# SLC22A4, Solute carrier family 22 member 4 in Homo sapiens

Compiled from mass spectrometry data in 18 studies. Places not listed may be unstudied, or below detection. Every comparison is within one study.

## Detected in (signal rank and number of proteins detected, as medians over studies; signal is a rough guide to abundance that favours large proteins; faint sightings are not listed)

DKFZ-BT66 cells — rank 940 of 5700 (1 study)
DKFZ-BT40 cells — rank 1200 of 5600 (1 study)
foreskin fibroblasts — rank 1600 of 3000 (1 study)
anterior lens capsule — rank 2800 of 5500 (1 study)
kidney cortex — rank 3000 of 6200 (1 study)
kidney tubulointerstitium — rank 3900 of 6800 (1 study)
kidney — rank 4200 of 6400 (1 study)
NCI-H1975 cells — rank 5200 of 7900 (1 study)

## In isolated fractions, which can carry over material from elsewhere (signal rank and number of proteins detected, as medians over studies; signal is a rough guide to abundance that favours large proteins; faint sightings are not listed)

glioblastoma cells, mitochondria-associated membranes — rank 1300 of 7500 (1 study)

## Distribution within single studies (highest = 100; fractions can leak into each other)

NCI-H1437 cells culture medium 100

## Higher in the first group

c9+FTLD-TDP vs healthy control, in brain tissue from human donors: 2.3-fold (n=10)
polychromatophilic stage vs late basophilic stage, in FACS-sorted erythroid cells from in vitro differentiation of human CD34+ hematopoietic stem and progenitor cells: 1.9-fold (n=4)
gefitinib-resistant HCC827/GR vs parental HCC827, in human HCC827 lung adenocarcinoma cells: quantified only in GR resistant (n=3)
10 mM FAC vs untreated, in human Huh7 hepatoma cells: 1.6-fold (n=4)
replicative senescent vs proliferative, in NP-40-soluble fraction of human IMR90 lung fibroblasts: 2-fold (n=4)
replicative senescent vs proliferative, both ATP-supplemented, in NP-40-soluble fraction of human IMR90 lung fibroblasts: 2.5-fold (n=4)
replicative senescent vs proliferative, in total lysate of human IMR90 lung fibroblasts: 1.5-fold (n=4)
TGF-β1 vs untreated, in conditioned medium of human LX-2 hepatic stellate cell line: 3-fold (n=4)
IFN-γ (48 h) vs no IFN-γ, both with negative control siRNA, in human NCI-H1944 lung adenocarcinoma cells: 1.4-fold (n=3)
IFN-γ (48 h) vs no IFN-γ, both with PTP4A1 siRNA, in human NCI-H1944 lung adenocarcinoma cells: 1.3-fold (n=3)
IL-1β priming vs unprimed, in conditioned medium of placenta-derived mesenchymal stromal cells from human donors: 1.8-fold (n=3)

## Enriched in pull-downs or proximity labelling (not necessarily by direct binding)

MyrPalm-BirA* with biotin vs non-targeted BirA*, in streptavidin pull-downs from sucrose-gradient fractions of human cells expressing MyrPalm-BirA* vs streptavidin pull-downs from sucrose-gradient fractions of human cells expressing BirA*: quantified only in MyrPalm plus biotin (n=2)

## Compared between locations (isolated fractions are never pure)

embryonal carcinoma cells vs foreskin fibroblasts, in Homo sapiens: quantified only in Fibroblasts (n=3)
embryonic stem cells vs foreskin fibroblasts, in Homo sapiens: quantified only in Fibroblasts (n=3)